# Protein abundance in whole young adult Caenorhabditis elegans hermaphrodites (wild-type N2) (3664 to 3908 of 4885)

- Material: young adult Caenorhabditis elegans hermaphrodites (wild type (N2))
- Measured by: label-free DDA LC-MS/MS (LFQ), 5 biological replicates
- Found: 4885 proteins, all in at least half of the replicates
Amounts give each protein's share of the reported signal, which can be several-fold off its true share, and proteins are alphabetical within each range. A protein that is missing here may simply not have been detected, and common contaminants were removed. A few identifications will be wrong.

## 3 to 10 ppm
Gene	Accession	Protein name
abts-4	H2L0C4	Anion transporter ABTS-4a (Anion/Bicarbonate TranSporter family)
aka-1	Q18930	A kinase anchor protein (FYVE-type domain-containing protein)
algn-11	P53993	GDP-Man:Man(3)GlcNAc(2)-PP-Dol alpha-1,2-mannosyltransferase
ani-2	Q09994	Anillin-like protein 2
asps-1	Q17425	TUG-UBL1 domain-containing protein
atx-2	G5ED29	Ataxin-2 homolog
B0228.1	Q09220	Uncharacterized protein B0228.1
B0261.7	O01442	Zf-tcix domain-containing protein
B0491.7	Q17514	TP_methylase domain-containing protein
bgal-2	O76632	Glyco_hydro_35 domain-containing protein
brap-2	Q95QN6	BRCA1-associated protein homolog 2
C18B12.6	G5EEW1	Endoplasmic reticulum-Golgi intermediate compartment protein 2
C23H3.2	Q8IFY5	DUF3810 domain-containing protein
C24B5.4	Q3Y402	DUF1907 domain-containing protein
C25A1.20	E2JL03	Proteasome assembly chaperone 3
C25F9.4	G1K101	SNF2_N domain-containing protein
C26D10.7	Q6BEU7	EFF-1A (Epithelial Fusion Failure)
C27A7.5	A5Z2U6	ANK_REP_REGION domain-containing protein
C30F12.5	H2KZ48	AbLIM_anchor domain-containing protein
C34H4.2	O45143	CUB_2 domain-containing protein
C40H1.7	A0A1I6CM73	Lipase_3 domain-containing protein
C44B7.11	Q18600	Putative endoplasmic reticulum metallopeptidase 1-B
C44E4.5	A6PVA1	CS domain-containing protein
C44H4.4	G5EE16	Chorein_N domain-containing protein
C45G3.3	O45303	BPL/LPL catalytic domain-containing protein
C50D2.8	Q8ITY5	Luc7-like protein 3
cas-2	O02096	Adenylyl cyclase-associated protein
cel-1	Q17607	mRNA-capping enzyme
CELE_D1054.3	Q18949	SGS domain-containing protein
CELE_E02C12.6	Q19030	CHK domain-containing protein
CELE_F02C12.1	Q19107	ZZ-type domain-containing protein
CELE_F02E9.10	Q95QM9	WD_REPEATS_REGION domain-containing protein
CELE_F10A3.4	Q8I4L6	CUB_2 domain-containing protein
CELE_F17C8.7	O62342	Major sperm protein
CELE_F18C12.3	G5EFM7	Serum response factor-binding protein 1
CELE_F19C7.2	Q19589	Serine protease K12H4.7
CELE_F21A3.3	O17829	EGF-like domain-containing protein
CELE_F25D1.5	Q19774	DeHydrogenases, Short chain
CELE_F25H9.6	P91988	Flavoprotein domain-containing protein
CELE_F30F8.5	Q93652	MATH domain-containing protein
CELE_F35F10.1	Q9GYT3	PAW domain-containing protein
CELE_F43G6.17	Q8I4I9	Hist_deacetyl domain-containing protein
CELE_F43G9.12	G5ECH1	GCFC domain-containing protein
CELE_F48B9.8	Q20557	RDD domain-containing protein
CELE_F53F4.16	Q6BES8	Uncharacterized protein
CELE_F53H1.4	Q86MG4	PHD-type domain-containing protein
CELE_F54C9.9	Q20760	Kri1_C domain-containing protein
CELE_F54F7.3	Q20790	DUF19 domain-containing protein
CELE_F55A12.2	H2KYZ8	Transmembrane protein
CELE_H03A11.2	G5EFE3	NLPC_P60 domain-containing protein
CELE_H17B01.2	Q9N3I0	CLIP domain-containing serine protease
CELE_H28G03.2	H2L0D2	WW domain-binding protein 11
CELE_H41C03.3	O76634	Uncharacterized protein
CELE_K02B7.3	A5Z2W7	Phage protein
CELE_K03B4.1	Q21174	Seryl-tRNA synthetase
CELE_K09E4.1	Q9NAP8	Protein kinase domain-containing protein
CELE_K11H12.8	P91373	Growth hormone-inducible transmembrane protein
CELE_M04C9.3	B3WFY7	Pyroglutamyl-peptidase 1
CELE_R02C2.7	Q7KPV8	DUF4440 domain-containing protein
CELE_R02F11.3	H2KZ89	ZT_dimer domain-containing protein
CELE_R04F11.5	Q8WQD7	Mitochondrial import inner membrane translocase subunit Tim29
CELE_R05H10.3	G5EDL4	Dot/Icm T4SS effector
CELE_R119.2	O61710	AMP_N domain-containing protein
CELE_T06A1.5	O61929	Glycosyltransferase family 92 protein (EC 2.4.1.-)
CELE_T07A9.10	O44412	Syntaxin-binding protein 1
CELE_T08G11.4	A8WHU4	Trimethylguanosine synthase
CELE_T10B10.3	Q22368	RUN domain-containing protein
CELE_T22C1.1	Q22662	UBR-type domain-containing protein
CELE_T22F3.2	H2L010	USP domain-containing protein
CELE_T28D6.7	O18155	START domain-containing protein
CELE_VC5.2	Q9TYU4	Laminin EGF-like domain-containing protein
CELE_Y105C5A.8	Q2HQL2	DUF19 domain-containing protein
CELE_Y26E6A.3	Q7YWR7	Methyltransferase-like 26
CELE_Y32H12A.7	Q9N534	ABC1 domain-containing protein
CELE_Y39G8B.2	Q9U2J5	Aldo_ket_red domain-containing protein
CELE_Y41C4A.9	Q9U2I4	Digestive organ expansion factor homolog
CELE_Y48G9A.9	H2KZ95	Tyrosine-protein phosphatase
CELE_Y52B11A.10	Q9U255	MI domain-containing protein
CELE_Y53G8AR.8	Q9N3G1	ATP synthase subunit s-like protein
CELE_Y54G2A.75	L8E6I4	Thioredoxin-like protein
CELE_Y55F3BR.1	Q9N341	ATP-dependent RNA helicase DDX1
CELE_Y56A3A.31	A0A1C3NSJ2	SOSS complex subunit A homolog
CELE_Y65B4BM.3	H1ZUX7	DB domain-containing protein
CELE_Y72A10A.1	A0A1C3NSP0	FBD domain-containing protein
CELE_Y79H2A.3	H8ESF8	C2H2-type domain-containing protein
CELE_ZK185.5	Q3V5H6	ZT_dimer domain-containing protein
CELE_ZK430.7	Q23494	WD_REPEATS_REGION domain-containing protein
CELE_ZK899.2	Q23660	Acyltransferase 3 domain-containing protein
CELE_ZK973.1	Q9N4L5	S1 motif domain-containing protein
cest-1.1	O01302	Carboxylic ester hydrolase (EC 3.1.1.-)
cex-1	Q10131	Calexcitin-1
che-10	Q09EF7	Rootletin
chk-1	Q9N3Z3	Serine/threonine-protein kinase chk-1
chtb-1	P34504	Chitin binding domain (ChtBD2) containing chtb-1
cku-80	Q21829	ATP-dependent DNA helicase II subunit 2
clec-1	Q22966	C-type lectin domain-containing protein
clec-169	A4F316	C-type lectin domain-containing protein
clec-178	Q22591	C-type lectin domain-containing protein
clec-5	Q18492	C-type LECtin
clec-57	Q19229	C-type LECtin
clec-76	Q9N3V9	C-type lectin domain-containing protein
coa-1	D6RYE0	Cytochrome Oxidase Assembly subunits
col-161	Q9U2P5	Col_cuticle_N domain-containing protein
col-178	O17641	Col_cuticle_N domain-containing protein
cpn-2	O44788	Transgelin
ctc-2	P24894	Cytochrome c oxidase subunit 2
cul-4	Q17392	Cullin-4
cus-2	Q9BL57	17S U2 SnRNP complex component HTATSF1
cwc-15	O45766	Spliceosome-associated protein CWC15 homolog
cyk-3	Q8WT44	Ubiquitin carboxyl-terminal hydrolase cyk-3
cyn-16	Q9XXI7	PPIase cyclophilin-type domain-containing protein
cyp-25a1	Q27476	CYtochrome P450 family
cyp-33c7	O16673	CYtochrome P450 family
D1044.1	P41949	Uncharacterized kinase-like protein D1044.1
denn-4	U4PM26	DENN domain type RAB GEF
dgk-4	D5MCN8	Diacylglycerol kinase (DAG kinase) (EC 2.7.1.107)
dhs-1	P91013	DeHydrogenases, Short chain
dhs-19	Q22392	DeHydrogenases, Short chain
dhs-2	Q86NJ7	DeHydrogenases, Short chain
dhs-4	O18030	DeHydrogenases, Short chain
dnj-17	O62360	J domain-containing protein
dph-2	Q09454	2-(3-amino-3-carboxypropyl)histidine synthase subunit 2
dpy-22	Q20497	Mediator of RNA polymerase II transcription subunit 12
dpy-31	P98060	Zinc metalloproteinase dpy-31
E02H1.5	Q09526	Uncharacterized protein E02H1.5
efhd-1	Q9U2A6	EF HanD calcium binding protein
efk-1	O01991	Eukaryotic elongation factor 2 kinase
egl-10	P49809	Regulator of G-protein signaling egl-10
ego-1	G5EBQ3	Enhancer of Glp-One (Glp-1) (RNA-directed RNA polymerase related EGO-1)
ekl-1	Q19731	Tudor domain-containing protein
elpc-4	Q18195	Elongator complex protein 4
emr-1	O01971	Emerin homolog 1
ept-1	O44732	EthanolaminePhosphoTransferase 1 homolog
exos-4.2	Q9N4P9	RNase_PH domain-containing protein
exos-8	Q95QG7	RNase_PH domain-containing protein
F10C2.4	P90829	DNA polymerase delta catalytic subunit
F35C8.5	Q20027	Cholesterol 25-hydroxylase-like protein
F42H10.3	P34416	LIM and SH3 domain protein F42H10.3
F49C12.11	Q20588	Translation machinery-associated protein 7 homolog
fgt-1	O44827	Facilitated glucose transporter protein 1
fusm-2	Q95Y73	Mitochondrial elongation factor G2 (Tr-type G domain-containing protein)
gad-1	O16519	Gastrulation defective protein 1
gex-3	P55163	Membrane-associated protein gex-3
gpx-3	Q95003	Glutathione peroxidase 3
gpx-7	A8WFK6	Glutathione peroxidase
grk-1	Q09537	G protein-coupled receptor kinase 1
gst-41	Q966G8	Glutathione S-Transferase
gtl-1	G5ECM4	GTL-1 (LSDAT_euk domain-containing protein)
hda-10	Q9U266	Hist_deacetyl domain-containing protein
henn-1	P34283	Small RNA 2'-O-methyltransferase
hil-2	P15796	Histone H1.2
hpo-32	P91017	Remorin_C domain-containing protein
hpo-35	Q93726	PB1 domain-containing protein
hxk-1	Q6BET1	Phosphotransferase (EC 2.7.1.-)
iglr-2	P34595	Immunoglobulin domain and leucine-rich repeat-containing protein 2
ikke-1	P32742	Inhibitor of nuclear factor kappa-B kinase epsilon subunit homolog 1
ipla-3	G5EGD6	Intracelllar PhosphoLipase A family
lgc-27	Q8TA50	Neur_chan_LBD domain-containing protein
lin-26	Q27355	Transcription factor lin-26
lin-65	Q95XN0	LIN-65L
lin-7	Q9U245	Protein lin-7 homolog
lmtr-2	Q9N2U6	Ragulator complex protein LAMTOR2 homolog
lnkn-1	P30639	Protein linkin
lpd-3	A0A0K3ATS5	FSA_C domain-containing protein
lpr-5	Q23163	LiPocalin-Related protein
lys-7	O16202	Lysozyme-like protein 7
madd-3	G5EDB2	Probable dual specificity protein kinase madd-3
math-20	O76558	MATH (Meprin-associated Traf homology) domain containing
mbd-2	G5ECR1	MBD_C domain-containing protein (Methyl-binding protein-2)
mdf-1	G5EFM0	MAD (Yeast Mitosis arrest DeFicient) related (MDF-1)
mfn-1	Q23125	Mitoferrin
mics-1	Q22638	Mitochondrial scaffolding protein 1
mig-15	Q23356	Serine/threonine-protein kinase mig-15
mmab-1	Q18218	Corrinoid adenosyltransferase (EC 2.5.1.17)
mnat-1	O17245	CDK-activating kinase assembly factor MAT1 (CDK7/cyclin-H assembly factor) (Menage a trois) (RING finger protein MAT1)
mre-11	Q23255	Double-strand break repair protein mre-11
msp-77	Q9TVW5	Major sperm protein 77/79
mth-1	Q19931	GPS domain-containing protein (Methuselah-like protein MTH-1)
mtrf-1L	O44568	Probable peptide chain release factor 1, mitochondrial
nars-2	Q95PZ8	AA_TRNA_LIGASE_II domain-containing protein
ndx-1	O45830	Putative nudix hydrolase 1
ndx-2	O61902	Putative nudix hydrolase 2
nhl-1	Q03601	RING finger protein nhl-1
nhr-86	Q965W2	Nuclear hormone receptor family member nhr-86
nol-10	Q19974	NUC153 domain-containing protein
npp-23	Q17872	Nuclear Pore complex Protein
nsun-4	Q95XR2	5-cytosine rRNA methyltransferase nsun-4
papl-1	F5GUC7	Purple acid phosphatase (EC 3.1.3.2)
patr-1	Q20374	Protein PAT1 homolog 1
pek-1	Q19192	Eukaryotic translation initiation factor 2-alpha kinase pek-1
pis-1	Q94046	PIS (Pax-2, IA-1/6, Smad-2 interacting protein) homolog
plx-1	U4PBW0	Sema domain-containing protein
pmr-1	G5EC26	Calcium-transporting ATPase (EC 7.2.2.10)
pnc-1	A7WK39	Isochorismatase domain-containing protein
ppfr-2	P91198	Protein Phosphatase Four Regulatory subunit
pqn-74	Q9XUB6	Chitin-binding type-2 domain-containing protein
psd-1	Q10949	Phosphatidylserine decarboxylase proenzyme, mitochondrial
Q9N5X8	Q9N5X8	
R04B3.2	Q21697	Putative N(4)-(beta-N-acetylglucosaminyl)-L-asparaginase
R166.3	Q22004	Uncharacterized protein R166.3
rab-39	Q18969	Ras-related protein rab-39
rbbp-5	Q09309	Retinoblastoma-binding protein homolog 5
rbg-2	Q22670	Rab3 GTPase-activating protein regulatory subunit
rcan-1	P53806	Calcipressin-like protein
riok-3	P34649	Serine/threonine-protein kinase RIO3
rpb-7	Q9N3C9	S1 motif domain-containing protein
rsp-7	O01159	Probable splicing factor, arginine/serine-rich 7
sax-3	G5EBF1	Protein sax-3
scpl-1	Q8T3G2	CTD small phosphatase-like protein 1
sdpn-1	Q09989	SynDaPiN (Synaptic dynamin binding protein) homolog
sdz-8	P90780	SKN-1 Dependent Zygotic transcript
sec-10	Q18406	Exocyst complex component 5
seld-1	O62461	Probable selenide, water dikinase
sin-3	A5JYW9	Paired amphipathic helix protein sin-3
ska-3	Q9BI86	Spindle and Kinetochore-Associated protein homolog
smi-1	Q9N405	Gem-associated protein 2
snpc-4	P91868	snRNA-activating protein complex subunit 4 homolog
spas-1	Q8MNV0	Spastin homolog
spd-1	G5ED58	Protein regulator of cytokinesis 1
spe-48	X5M5Q2	UBA domain-containing protein
spp-18	A0A061AKY5	Saposin B-type domain-containing protein
srb-19	Q5CCI8	Serpentine Receptor, class B (Beta)
syf-2	Q09385	Pre-mRNA-splicing factor syf-2
syx-3	Q20024	Putative syntaxin-3
T09B9.4	Q09350	Uncharacterized protein T09B9.4
T26G10.1	P34580	Putative ATP-dependent RNA helicase T26G10.1
T27F2.1	Q22836	Uncharacterized protein T27F2.1
T27F6.6	O45870	Putative neutral sphingomyelinase
tag-280	Q9U3J2	Transmembrane protein
tgt-2	Q9NEU3	Queuine tRNA-ribosyltransferase accessory subunit 2
toca-1	Q19253	Transducer of Cdc42-dependent actin assembly protein 1 homolog
tra-3	Q22036	Calpain-5
trpp-11	A0A131MD37	Foie-gras_1 domain-containing protein
trpp-4	Q20100	Trafficking protein particle complex subunit
trpp-6	Q9XU81	TRansport Protein Particle
ucp-4	O01883	UnCoupling Protein (Mitochondrial substrate carrier)
ugt-8	Q9TXZ4	UDP-GlucuronosylTransferase
unc-1/mec-2	Q21190	Protein unc-1
usp-48	G5ECC7	Ubiquitin carboxyl-terminal hydrolase usp-48
vps-16	Q11182	Vacuolar protein sorting-associated protein 16 homolog
vrk-1	Q19848	Serine/threonine-protein kinase VRK1
wrb-1	G4S708	WRB (Human W(Tryptophan)-Rich Basic nuclear protein) homolog
ZC373.5	Q23261	Probable methylthioribulose-1-phosphate dehydratase
ZK632.12	P34657	Uncharacterized protein ZK632.12
zoo-1	H1UBL0	ZO-1 (Zonula Occludens tight junctional protein) Ortholog